== ATS3B, Embryo-specific protein ATS3B in Arabidopsis thaliana ==

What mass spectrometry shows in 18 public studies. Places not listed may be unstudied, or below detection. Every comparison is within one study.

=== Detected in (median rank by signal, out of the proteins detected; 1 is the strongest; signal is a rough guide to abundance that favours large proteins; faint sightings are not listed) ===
• seed | no. 350 of 7800 (1 study)
• dry seed | no. 470 of 2800 (1 study)
• leaf trichomes | no. 540 of 940 (1 study)
• mature pollen | no. 1400 of 3700 (1 study)
• root | no. 2200 of 5700 (6 studies, 1000 to 3600)
• seedling | no. 2200 of 5400 (5 studies, 1200 to 2700)
• whole plant | no. 2800 of 6500 (3 studies, 2300 to 4300)
• shoot | no. 2800 of 6000 (3 studies, 1700 to 4000)

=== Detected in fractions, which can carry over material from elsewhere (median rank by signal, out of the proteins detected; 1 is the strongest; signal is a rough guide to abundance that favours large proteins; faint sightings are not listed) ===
• seed, polysomes | no. 260 of 5300 (1 study)
• seed, monosomes | no. 880 of 6300 (1 study)

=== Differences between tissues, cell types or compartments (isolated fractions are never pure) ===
• Arabidopsis thaliana | purified trichomes vs trichome-depleted leaf | 3.5x higher (n=4)